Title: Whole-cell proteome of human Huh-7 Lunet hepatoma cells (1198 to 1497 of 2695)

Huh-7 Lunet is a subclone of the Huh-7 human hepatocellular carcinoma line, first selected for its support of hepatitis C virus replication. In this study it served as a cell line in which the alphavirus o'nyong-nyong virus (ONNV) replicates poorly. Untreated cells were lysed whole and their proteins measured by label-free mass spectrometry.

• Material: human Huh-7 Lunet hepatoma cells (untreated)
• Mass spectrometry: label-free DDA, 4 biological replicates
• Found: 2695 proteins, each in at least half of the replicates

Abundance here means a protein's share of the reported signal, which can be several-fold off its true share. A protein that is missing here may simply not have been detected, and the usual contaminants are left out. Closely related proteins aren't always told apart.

1198. PMPCB – Mitochondrial-processing peptidase subunit beta [O75439] [120 ppm]
1199. CCDC47 – PAT complex subunit CCDC47 [Q96A33] [120 ppm]
1200. SEPHS1 – Selenide, water dikinase 1 [P49903] [120 ppm]
1201. JPT1 – Jupiter microtubule associated homolog 1 [Q9UK76] [120 ppm]
1202. NAA50 – N-alpha-acetyltransferase 50 [Q9GZZ1] [120 ppm]
1203. ZNF207 – BUB3-interacting and GLEBS motif-containing protein ZNF207 [O43670] [120 ppm, found in 3 of 4]
1204. SRP54 – Signal recognition particle subunit SRP54 [P61011] [120 ppm]
1205. IKBIP – Inhibitor of nuclear factor kappa-B kinase-interacting protein [Q70UQ0] [120 ppm, found in 3 of 4]
1206. SAFB2 – Scaffold attachment factor B2 [Q14151] [120 ppm]
1207. ACSF2 – Medium-chain acyl-CoA ligase ACSF2, mitochondrial [Q96CM8] [120 ppm]
1208. PPP5C – Serine/threonine-protein phosphatase 5 [P53041] [120 ppm]
1209. MTARC1 – Mitochondrial amidoxime-reducing component 1 [Q5VT66] [120 ppm]
1210. NUP43 – Nucleoporin Nup43 [Q8NFH3] [120 ppm]
1211. TMT1A – Thiol S-methyltransferase TMT1A [Q9H8H3] [120 ppm]
1212. LGALS3 – Galectin-3 [P17931] [110 ppm]
1213. IQGAP2 – Ras GTPase-activating-like protein IQGAP2 [Q13576] [110 ppm]
1214. RHEB – GTP-binding protein Rheb [Q15382] [110 ppm]
1215. UQCRB – Cytochrome b-c1 complex subunit 7 [P14927] [110 ppm]
1216. SRP68 – Signal recognition particle subunit SRP68 [Q9UHB9] [110 ppm]
1217. ATP6V1A – V-type proton ATPase catalytic subunit A [P38606] [110 ppm]
1218. CKAP5 – Cytoskeleton-associated protein 5 [Q14008] [110 ppm]
1219. NCAPG – Condensin complex subunit 3 [Q9BPX3] [110 ppm]
1220. USO1 – General vesicular transport factor p115 [O60763] [110 ppm]
1221. GSTM3 – Glutathione S-transferase Mu 3 [P21266] [110 ppm]
1222. GSR – Glutathione reductase, mitochondrial [P00390] [110 ppm]
1223. POGLUT3 – Protein O-glucosyltransferase 3 [Q7Z4H8] [110 ppm, found in 3 of 4]
1224. RALA – Ras-related protein Ral-A [P11233] [110 ppm]
1225. CPNE3 – Copine-3 [O75131] [110 ppm, found in 3 of 4]
1226. ENTPD5 – Nucleoside diphosphate phosphatase ENTPD5 [O75356] [110 ppm]
1227. UBE2C – Ubiquitin-conjugating enzyme E2 C [O00762] [110 ppm]
1228. TMEM205 – Transmembrane protein 205 [Q6UW68] [110 ppm, found in 3 of 4]
1229. ANPEP – Aminopeptidase N [P15144] [110 ppm]
1230. CMC1 – COX assembly mitochondrial protein homolog [Q7Z7K0] [110 ppm, found in 3 of 4]
1231. CRK – Adapter molecule crk [P46108] [110 ppm]
1232. PAFAH1B1 – Platelet-activating factor acetylhydrolase IB subunit beta [P43034] [110 ppm]
1233. NLN – Neurolysin, mitochondrial [Q9BYT8] [110 ppm]
1234. VASP – Vasodilator-stimulated phosphoprotein [P50552] [110 ppm]
1235. CSTF2T – Cleavage stimulation factor subunit 2 tau variant [Q9H0L4] [110 ppm]
1236. GNAI3 – Guanine nucleotide-binding protein G(i) subunit alpha-3 [P08754] [110 ppm]
1237. TM9SF2 – Transmembrane 9 superfamily member 2 [Q99805] [110 ppm]
1238. AP3B1 – AP-3 complex subunit beta-1 [O00203] [110 ppm]
1239. GRB2 – Growth factor receptor-bound protein 2 [P62993] [110 ppm]
1240. ADAR – Double-stranded RNA-specific adenosine deaminase [P55265] [110 ppm]
1241. YTHDF2 – YTH domain-containing family protein 2 [Q9Y5A9] [110 ppm]
1242. LSM4 – U6 snRNA-associated Sm-like protein LSm4 [Q9Y4Z0] [110 ppm, found in 3 of 4]
1243. GOLIM4 – Golgi integral membrane protein 4 [O00461] [110 ppm]
1244. EHD1 – EH domain-containing protein 1 [Q9H4M9] [110 ppm]
1245. LAMC1 – Laminin subunit gamma-1 [P11047] [110 ppm]
1246. WARS1 – Tryptophan--tRNA ligase, cytoplasmic [P23381] [110 ppm]
1247. GMPS – GMP synthase [glutamine-hydrolyzing] [P49915] [110 ppm]
1248. SNRPC – U1 small nuclear ribonucleoprotein C [P09234] [110 ppm]
1249. MAN2A1 – Alpha-mannosidase 2 [Q16706] [110 ppm]
1250. STRN3 – Striatin-3 [Q13033] [110 ppm]
1251. MRFAP1 – MORF4 family-associated protein 1 [Q9Y605] [110 ppm]
1252. NDUFV2 – NADH dehydrogenase [ubiquinone] flavoprotein 2, mitochondrial [P19404] [110 ppm]
1253. SCRN1 – Secernin-1 [Q12765] [110 ppm]
1254. RBM4 – RNA-binding protein 4 [Q9BWF3] [110 ppm]
1255. COA3 – Cytochrome c oxidase assembly factor 3 homolog, mitochondrial [Q9Y2R0] [110 ppm]
1256. EXOSC2 – Exosome complex component RRP4 [Q13868] [110 ppm, found in 3 of 4]
1257. CTNND1 – Catenin delta-1 [O60716] [110 ppm]
1258. BTF3L4 – Transcription factor BTF3 homolog 4 [Q96K17] [110 ppm, found in 3 of 4]
1259. NECTIN2 – Nectin-2 [Q92692] [110 ppm]
1260. RALY – RNA-binding protein Raly [Q9UKM9] [110 ppm]
1261. LONP1 – Lon protease homolog, mitochondrial [P36776] [110 ppm]
1262. DDI2 – Protein DDI1 homolog 2 [Q5TDH0] [110 ppm]
1263. TIMM9 – Mitochondrial import inner membrane translocase subunit Tim9 [Q9Y5J7] [110 ppm, found in 3 of 4]
1264. TAX1BP3 – Tax1-binding protein 3 [O14907] [110 ppm]
1265. ARPC1A – Actin-related protein 2/3 complex subunit 1A [Q92747] [110 ppm]
1266. ACSS3 – Acyl-CoA synthetase short-chain family member 3, mitochondrial [Q9H6R3] [110 ppm]
1267. NAMPT – Nicotinamide phosphoribosyltransferase [P43490] [110 ppm]
1268. MCTS1 – Malignant T-cell-amplified sequence 1 [Q9ULC4] [110 ppm]
1269. SAFB – Scaffold attachment factor B1 [Q15424] [110 ppm]
1270. GFUS – GDP-L-fucose synthase [Q13630] [110 ppm]
1271. VAMP3 – Vesicle-associated membrane protein 3 [Q15836] [110 ppm]
1272. DBNL – Drebrin-like protein [Q9UJU6] [110 ppm]
1273. SACM1L – Phosphatidylinositol-3-phosphatase SAC1 [Q9NTJ5] [100 ppm]
1274. YARS1 – Tyrosine--tRNA ligase, cytoplasmic [P54577] [100 ppm]
1275. POLDIP3 – Polymerase delta-interacting protein 3 [Q9BY77] [100 ppm]
1276. CYC1 – Cytochrome c1, heme protein, mitochondrial [P08574] [100 ppm]
1277. ACBD3 – Golgi resident protein GCP60 [Q9H3P7] [100 ppm]
1278. ARL1 – ADP-ribosylation factor-like protein 1 [P40616] [100 ppm]
1279. ABCD3 – ATP-binding cassette sub-family D member 3 [P28288] [100 ppm]
1280. SDF4 – 45 kDa calcium-binding protein [Q9BRK5] [100 ppm]
1281. ARFGAP2 – ADP-ribosylation factor GTPase-activating protein 2 [Q8N6H7] [100 ppm]
1282. LMNB2 – Lamin-B2 [Q03252] [100 ppm]
1283. PPP2CA/PPP2CB – Serine/threonine-protein phosphatase 2A catalytic subunit alpha isoform [P67775] [100 ppm]
1284. H1-1 – Histone H1.1 [Q02539] [100 ppm, found in 3 of 4]
1285. SP1 – Transcription factor Sp1 [P08047] [100 ppm, found in 2 of 4]
1286. TSN – Translin [Q15631] [100 ppm]
1287. IL18 – Interleukin-18 [Q14116] [100 ppm]
1288. AKR7A2 – Aflatoxin B1 aldehyde reductase member 2 [O43488] [100 ppm]
1289. DDX42 – ATP-dependent RNA helicase DDX42 [Q86XP3] [100 ppm]
1290. CPSF7 – Cleavage and polyadenylation specificity factor subunit 7 [Q8N684] [100 ppm]
1291. GGCX – Vitamin K-dependent gamma-carboxylase [P38435] [100 ppm]
1292. PEG10 – Retrotransposon-derived protein PEG10 [Q86TG7] [100 ppm]
1293. PPP1R8 – Nuclear inhibitor of protein phosphatase 1 [Q12972] [100 ppm]
1294. CHCHD3 – MICOS complex subunit MIC19 [Q9NX63] [100 ppm]
1295. DCPS – m7GpppX diphosphatase [Q96C86] [100 ppm]
1296. KIF21A – Kinesin-like protein KIF21A [Q7Z4S6] [100 ppm]
1297. GET3 – ATPase GET3 [O43681] [100 ppm]
1298. AP3D1 – AP-3 complex subunit delta-1 [O14617] [100 ppm]
1299. FLOT1 – Flotillin-1 [O75955] [100 ppm]
1300. ITGA5 – Integrin alpha-5 [P08648] [100 ppm]
1301. MAP2K1 – Dual specificity mitogen-activated protein kinase kinase 1 [Q02750] [100 ppm]
1302. PALS2 – Protein PALS2 [Q9NZW5] [100 ppm]
1303. SPATS2 – Spermatogenesis-associated serine-rich protein 2 [Q86XZ4] [100 ppm, found in 3 of 4]
1304. XPOT – Exportin-T [O43592] [100 ppm]
1305. TMEM43 – Transmembrane protein 43 [Q9BTV4] [100 ppm]
1306. SLC12A2 – Solute carrier family 12 member 2 [P55011] [100 ppm]
1307. SULT2A1 – Sulfotransferase 2A1 [Q06520] [100 ppm]
1308. THOC2 – THO complex subunit 2 [Q8NI27] [100 ppm, found in 3 of 4]
1309. ERGIC1 – Endoplasmic reticulum-Golgi intermediate compartment protein 1 [Q969X5] [100 ppm]
1310. FTL – Ferritin light chain [P02792] [99 ppm, found in 3 of 4]
1311. ATXN10 – Ataxin-10 [Q9UBB4] [99 ppm]
1312. RBM12 – RNA-binding protein 12 [Q9NTZ6] [99 ppm]
1313. CEP43 – Centrosomal protein 43 [O95684] [99 ppm]
1314. NUP210 – Nuclear pore membrane glycoprotein 210 [Q8TEM1] [99 ppm]
1315. ARFGAP1 – ADP-ribosylation factor GTPase-activating protein 1 [Q8N6T3] [98 ppm]
1316. BAG6 – Large proline-rich protein BAG6 [P46379] [98 ppm]
1317. SARS1 – Serine--tRNA ligase, cytoplasmic [P49591] [98 ppm]
1318. EEF1E1 – Eukaryotic translation elongation factor 1 epsilon-1 [O43324] [98 ppm, found in 3 of 4]
1319. CPOX – Oxygen-dependent coproporphyrinogen-III oxidase, mitochondrial [P36551] [98 ppm]
1320. NDRG3 – Protein NDRG3 [Q9UGV2] [98 ppm]
1321. UBA5 – Ubiquitin-like modifier-activating enzyme 5 [Q9GZZ9] [98 ppm]
1322. CUL2 – Cullin-2 [Q13617] [98 ppm]
1323. TNPO3 – Transportin-3 [Q9Y5L0] [98 ppm]
1324. HSPBP1 – Hsp70-binding protein 1 [Q9NZL4] [97 ppm]
1325. NDUFA5 – NADH dehydrogenase [ubiquinone] 1 alpha subcomplex subunit 5 [Q16718] [97 ppm]
1326. PPP1CB – Serine/threonine-protein phosphatase PP1-beta catalytic subunit [P62140] [97 ppm, found in 3 of 4]
1327. TCEA1 – Transcription elongation factor A protein 1 [P23193] [97 ppm]
1328. NOP53 – Ribosome biogenesis protein NOP53 [Q9NZM5] [97 ppm, found in 2 of 4]
1329. CEMIP2 – Cell surface hyaluronidase CEMIP2 [Q9UHN6] [97 ppm]
1330. PRDX4 – Peroxiredoxin-4 [Q13162] [97 ppm]
1331. GMPPB – Mannose-1-phosphate guanylyltransferase catalytic subunit beta [Q9Y5P6] [96 ppm]
1332. POLDIP2 – Polymerase delta-interacting protein 2 [Q9Y2S7] [96 ppm]
1333. MRPL11 – Large ribosomal subunit protein uL11m [Q9Y3B7] [96 ppm]
1334. ILKAP – Integrin-linked kinase-associated serine/threonine phosphatase 2C [Q9H0C8] [95 ppm]
1335. TJP2 – Tight junction protein 2 [Q9UDY2] [95 ppm]
1336. VIM – Vimentin [P08670] [95 ppm]
1337. HIBADH – 3-hydroxyisobutyrate dehydrogenase, mitochondrial [P31937] [95 ppm]
1338. ARF5 – ADP-ribosylation factor 5 [P84085] [95 ppm]
1339. AK4 – Adenylate kinase 4, mitochondrial [P27144] [94 ppm, found in 3 of 4]
1340. PFDN1 – Prefoldin subunit 1 [O60925] [94 ppm, found in 2 of 4]
1341. DUT – Deoxyuridine 5'-triphosphate nucleotidohydrolase, mitochondrial [P33316] [94 ppm]
1342. ACSL1 – Long-chain-fatty-acid--CoA ligase 1 [P33121] [94 ppm]
1343. DNAJC3 – DnaJ homolog subfamily C member 3 [Q13217] [94 ppm]
1344. VPS26A – Vacuolar protein sorting-associated protein 26A [O75436] [93 ppm]
1345. SRSF9 – Serine/arginine-rich splicing factor 9 [Q13242] [93 ppm]
1346. AFDN – Afadin [P55196] [93 ppm]
1347. PRRC1 – Protein PRRC1 [Q96M27] [93 ppm, found in 3 of 4]
1348. SARS2 – Serine--tRNA ligase, mitochondrial [Q9NP81] [93 ppm]
1349. PRKDC – DNA-dependent protein kinase catalytic subunit [P78527] [93 ppm]
1350. LMO7 – LIM domain only protein 7 [Q8WWI1] [93 ppm]
1351. APLP2 – Amyloid beta precursor like protein 2 [Q06481] [92 ppm]
1352. SEC63 – Translocation protein SEC63 homolog [Q9UGP8] [92 ppm]
1353. CENPV – Centromere protein V [Q7Z7K6] [92 ppm]
1354. COLGALT1 – Procollagen galactosyltransferase 1 [Q8NBJ5] [92 ppm]
1355. PLOD3 – Multifunctional procollagen lysine hydroxylase and glycosyltransferase LH3 [O60568] [92 ppm]
1356. UBXN4 – UBX domain-containing protein 4 [Q92575] [92 ppm]
1357. ABCF1 – ATP-binding cassette sub-family F member 1 [Q8NE71] [92 ppm]
1358. ANXA3 – Annexin A3 [P12429] [92 ppm]
1359. POFUT1 – GDP-fucose protein O-fucosyltransferase 1 [Q9H488] [91 ppm]
1360. ENSA – Alpha-endosulfine [O43768] [91 ppm]
1361. GSPT1 – Eukaryotic peptide chain release factor GTP-binding subunit ERF3A [P15170] [91 ppm]
1362. FAF2 – FAS-associated factor 2 [Q96CS3] [91 ppm]
1363. ANKRD17 – Ankyrin repeat domain-containing protein 17 [O75179] [90 ppm]
1364. FUBP3 – Far upstream element-binding protein 3 [Q96I24] [90 ppm]
1365. CHMP4B – Charged multivesicular body protein 4b [Q9H444] [90 ppm]
1366. DHPS – Deoxyhypusine synthase [P49366] [90 ppm]
1367. FLOT2 – Flotillin-2 [Q14254] [90 ppm]
1368. ALDH9A1 – 4-trimethylaminobutyraldehyde dehydrogenase [P49189] [90 ppm]
1369. NUCB1 – Nucleobindin-1 [Q02818] [90 ppm]
1370. PREB – Guanine nucleotide-exchange factor SEC12 [Q9HCU5] [90 ppm]
1371. NPEPPS – Puromycin-sensitive aminopeptidase [P55786] [89 ppm]
1372. LYAR – Cell growth-regulating nucleolar protein [Q9NX58] [89 ppm]
1373. SMARCC1 – SWI/SNF complex subunit SMARCC1 [Q92922] [89 ppm]
1374. PYGL – Glycogen phosphorylase, liver form [P06737] [89 ppm]
1375. MYO1B – Unconventional myosin-Ib [O43795] [89 ppm]
1376. KRT19 – Keratin, type I cytoskeletal 19 [P08727] [89 ppm]
1377. LARP4 – La-related protein 4 [Q71RC2] [89 ppm]
1378. GMPPA – Mannose-1-phosphate guanylyltransferase regulatory subunit alpha [Q96IJ6] [89 ppm]
1379. SMU1 – WD40 repeat-containing protein SMU1 [Q2TAY7] [89 ppm]
1380. NUP98 – Nuclear pore complex protein Nup98-Nup96 [P52948] [89 ppm]
1381. EIF2A – Eukaryotic translation initiation factor 2A [Q9BY44] [89 ppm]
1382. IGF2BP2 – Insulin-like growth factor 2 mRNA-binding protein 2 [Q9Y6M1] [89 ppm]
1383. PGP – Glycerol-3-phosphate phosphatase [A6NDG6] [89 ppm]
1384. ABCB6 – ATP-binding cassette sub-family B member 6 [Q9NP58] [89 ppm]
1385. CSNK2B – Casein kinase II subunit beta [P67870] [88 ppm, found in 3 of 4]
1386. RBX1 – E3 ubiquitin-protein ligase RBX1 [P62877] [88 ppm]
1387. PYGB – Glycogen phosphorylase, brain form [P11216] [88 ppm]
1388. SMAP1 – Stromal membrane-associated protein 1 [Q8IYB5] [88 ppm]
1389. SDF2L1 – Stromal cell-derived factor 2-like protein 1 [Q9HCN8] [87 ppm]
1390. DARS1 – Aspartate--tRNA ligase, cytoplasmic [P14868] [87 ppm]
1391. SEC24D – Protein transport protein Sec24D [O94855] [87 ppm]
1392. PTCD3 – Small ribosomal subunit protein mS39 [Q96EY7] [87 ppm]
1393. EGFR – Epidermal growth factor receptor [P00533] [87 ppm]
1394. IST1 – IST1 homolog [P53990] [87 ppm]
1395. BIN1 – Myc box-dependent-interacting protein 1 [O00499] [87 ppm]
1396. TOP1 – DNA topoisomerase 1 [P11387] [87 ppm]
1397. SRRM2 – Serine/arginine repetitive matrix protein 2 [Q9UQ35] [87 ppm]
1398. DCTN1 – Dynactin subunit 1 [Q14203] [87 ppm]
1399. DPYSL2 – Dihydropyrimidinase-related protein 2 [Q16555] [87 ppm]
1400. IMPDH1 – Inosine-5'-monophosphate dehydrogenase 1 [P20839] [86 ppm]
1401. QKI – KH domain-containing RNA-binding protein QKI [Q96PU8] [86 ppm]
1402. NOP58 – Nucleolar protein 58 [Q9Y2X3] [86 ppm]
1403. APP – Amyloid-beta precursor protein [P05067] [86 ppm]
1404. TPP2 – Tripeptidyl-peptidase 2 [P29144] [86 ppm]
1405. DNMT1 – DNA (cytosine-5)-methyltransferase 1 [P26358] [86 ppm]
1406. SLC25A4 – ADP/ATP translocase 1 [P12235] [86 ppm, found in 3 of 4]
1407. DNM2 – Dynamin-2 [P50570] [86 ppm]
1408. RPRD1B – Regulation of nuclear pre-mRNA domain-containing protein 1B [Q9NQG5] [85 ppm]
1409. PSMD6 – 26S proteasome non-ATPase regulatory subunit 6 [Q15008] [85 ppm]
1410. CPD – Carboxypeptidase D [O75976] [85 ppm]
1411. RBM42 – RNA-binding protein 42 [Q9BTD8] [85 ppm]
1412. DYNC1LI1 – Cytoplasmic dynein 1 light intermediate chain 1 [Q9Y6G9] [85 ppm]
1413. CAPG – Macrophage-capping protein [P40121] [85 ppm]
1414. SART1 – U4/U6.U5 tri-snRNP-associated protein 1 [O43290] [85 ppm]
1415. AGK – Acylglycerol kinase, mitochondrial [Q53H12] [85 ppm, found in 3 of 4]
1416. HEBP1 – Heme-binding protein 1 [Q9NRV9] [85 ppm]
1417. MAPRE2 – Microtubule-associated protein RP/EB family member 2 [Q15555] [85 ppm]
1418. XYLB – Xylulose kinase [O75191] [85 ppm]
1419. CPPED1 – Serine/threonine-protein phosphatase CPPED1 [Q9BRF8] [84 ppm]
1420. P4HA1 – Prolyl 4-hydroxylase subunit alpha-1 [P13674] [84 ppm]
1421. NDUFS2 – NADH dehydrogenase [ubiquinone] iron-sulfur protein 2, mitochondrial [O75306] [84 ppm]
1422. PGAM5 – Serine/threonine-protein phosphatase PGAM5, mitochondrial [Q96HS1] [84 ppm]
1423. ATP6V1B2 – V-type proton ATPase subunit B, brain isoform [P21281] [83 ppm]
1424. TMED7 – Transmembrane emp24 domain-containing protein 7 [Q9Y3B3] [83 ppm]
1425. NIT2 – Omega-amidase NIT2 [Q9NQR4] [83 ppm]
1426. NT5DC1 – 5'-nucleotidase domain-containing protein 1 [Q5TFE4] [83 ppm]
1427. SLC19A3 – Thiamine transporter 2 [Q9BZV2] [83 ppm, found in 3 of 4]
1428. NDUFA13 – NADH dehydrogenase [ubiquinone] 1 alpha subcomplex subunit 13 [Q9P0J0] [83 ppm]
1429. MSI1 – RNA-binding protein Musashi homolog 1 [O43347] [83 ppm]
1430. PMPCA – Mitochondrial-processing peptidase subunit alpha [Q10713] [83 ppm]
1431. ACAD9 – Complex I assembly factor ACAD9, mitochondrial [Q9H845] [83 ppm]
1432. EPRS1 – Bifunctional glutamate/proline--tRNA ligase [P07814] [83 ppm]
1433. EMC1 – ER membrane protein complex subunit 1 [Q8N766] [82 ppm]
1434. FAM50A – Protein FAM50A [Q14320] [82 ppm]
1435. NUDT1 – Oxidized purine nucleoside triphosphate hydrolase [P36639] [82 ppm]
1436. EXOSC3 – Exosome complex component RRP40 [Q9NQT5] [82 ppm, found in 3 of 4]
1437. GCHFR – GTP cyclohydrolase 1 feedback regulatory protein [P30047] [82 ppm, found in 3 of 4]
1438. MTREX – Exosome RNA helicase MTR4 [P42285] [82 ppm]
1439. NAA15 – N-alpha-acetyltransferase 15, NatA auxiliary subunit [Q9BXJ9] [82 ppm]
1440. FAH – Fumarylacetoacetase [P16930] [82 ppm]
1441. SUGP2 – SURP and G-patch domain-containing protein 2 [Q8IX01] [82 ppm, found in 3 of 4]
1442. PRPF6 – Pre-mRNA-processing factor 6 [O94906] [81 ppm]
1443. DENR – Density-regulated protein [O43583] [81 ppm]
1444. TWF2 – Twinfilin-2 [Q6IBS0] [81 ppm]
1445. USP39 – Ubiquitin carboxyl-terminal hydrolase 39 [Q53GS9] [81 ppm]
1446. FNTA – Protein farnesyltransferase/geranylgeranyltransferase type-1 subunit alpha [P49354] [81 ppm]
1447. ADD3 – Gamma-adducin [Q9UEY8] [80 ppm]
1448. CAPN1 – Calpain-1 catalytic subunit [P07384] [80 ppm]
1449. BLVRA – Biliverdin reductase A [P53004] [80 ppm]
1450. AFG3L2 – Mitochondrial inner membrane m-AAA protease component AFG3L2 [Q9Y4W6] [80 ppm]
1451. PDIA5 – Protein disulfide-isomerase A5 [Q14554] [80 ppm, found in 3 of 4]
1452. LAMB1 – Laminin subunit beta-1 [P07942] [80 ppm]
1453. RRAS2/RRAS – Ras-related protein R-Ras2 [P62070] [79 ppm]
1454. HMGCL – Hydroxymethylglutaryl-CoA lyase, mitochondrial [P35914] [79 ppm]
1455. NAGK – N-acetyl-D-glucosamine kinase [Q9UJ70] [79 ppm]
1456. STAU1 – Double-stranded RNA-binding protein Staufen homolog 1 [O95793] [79 ppm]
1457. MAT2B – Methionine adenosyltransferase 2 subunit beta [Q9NZL9] [79 ppm]
1458. ATXN2L – Ataxin-2-like protein [Q8WWM7] [79 ppm]
1459. GAA – Lysosomal alpha-glucosidase [P10253] [79 ppm]
1460. FKBP9 – Peptidyl-prolyl cis-trans isomerase FKBP9 [O95302] [79 ppm]
1461. TRMT112 – Multifunctional methyltransferase subunit TRM112-like protein [Q9UI30] [79 ppm, found in 2 of 4]
1462. GALM – Galactose mutarotase [Q96C23] [79 ppm]
1463. IARS1 – Isoleucine--tRNA ligase, cytoplasmic [P41252] [78 ppm]
1464. TM9SF1 – Transmembrane 9 superfamily member 1 [O15321] [78 ppm]
1465. ITGA6 – Integrin alpha-6 [P23229] [78 ppm]
1466. HECTD1 – E3 ubiquitin-protein ligase HECTD1 [Q9ULT8] [78 ppm]
1467. ASNS – Asparagine synthetase [glutamine-hydrolyzing] [P08243] [78 ppm]
1468. CASK – Peripheral plasma membrane protein CASK [O14936] [78 ppm]
1469. RBM25 – RNA-binding protein 25 [P49756] [78 ppm]
1470. DPM1 – Dolichol-phosphate mannosyltransferase subunit 1 [O60762] [78 ppm]
1471. GATAD2A – Transcriptional repressor p66-alpha [Q86YP4] [78 ppm]
1472. MOB1A – MOB kinase activator 1A [Q9H8S9] [78 ppm]
1473. IMPA1 – Inositol monophosphatase 1 [P29218] [78 ppm, found in 3 of 4]
1474. DRG2 – Developmentally-regulated GTP-binding protein 2 [P55039] [77 ppm, found in 3 of 4]
1475. PRPF40A – Pre-mRNA-processing factor 40 homolog A [O75400] [77 ppm]
1476. SRP72 – Signal recognition particle subunit SRP72 [O76094] [77 ppm]
1477. TCOF1 – Treacle protein [Q13428] [77 ppm]
1478. PPP1R14B – Protein phosphatase 1 regulatory subunit 14B [Q96C90] [77 ppm, found in 3 of 4]
1479. PTGES2 – Prostaglandin E synthase 2 [Q9H7Z7] [77 ppm, found in 3 of 4]
1480. CCDC86 – Coiled-coil domain-containing protein 86 [Q9H6F5] [77 ppm]
1481. NAT10 – RNA cytidine acetyltransferase [Q9H0A0] [77 ppm]
1482. TRAM1 – Translocating chain-associated membrane protein 1 [Q15629] [76 ppm]
1483. QTRT1 – Queuine tRNA-ribosyltransferase catalytic subunit 1 [Q9BXR0] [76 ppm]
1484. FKBP8 – Peptidyl-prolyl cis-trans isomerase FKBP8 [Q14318] [76 ppm]
1485. MVK – Mevalonate kinase [Q03426] [76 ppm]
1486. SERINC1 – Serine incorporator 1 [Q9NRX5] [76 ppm, found in 3 of 4]
1487. CAP2 – Adenylyl cyclase-associated protein 2 [P40123] [76 ppm]
1488. EHD4 – EH domain-containing protein 4 [Q9H223] [76 ppm]
1489. YTHDF3 – YTH domain-containing family protein 3 [Q7Z739] [76 ppm]
1490. IDH3A – Isocitrate dehydrogenase [NAD] subunit alpha, mitochondrial [P50213] [76 ppm]
1491. PRPSAP2 – Phosphoribosyl pyrophosphate synthase-associated protein 2 [O60256] [75 ppm, found in 3 of 4]
1492. CDC5L – Cell division cycle 5-like protein [Q99459] [75 ppm]
1493. NDUFV1 – NADH dehydrogenase [ubiquinone] flavoprotein 1, mitochondrial [P49821] [75 ppm]
1494. TSFM – Elongation factor Ts, mitochondrial [P43897] [75 ppm]
1495. CLUH – Clustered mitochondria protein homolog [O75153] [75 ppm]
1496. PPP4C – Serine/threonine-protein phosphatase 4 catalytic subunit [P60510] [74 ppm]
1497. SLC25A20 – Mitochondrial carnitine/acylcarnitine carrier protein [O43772] [74 ppm]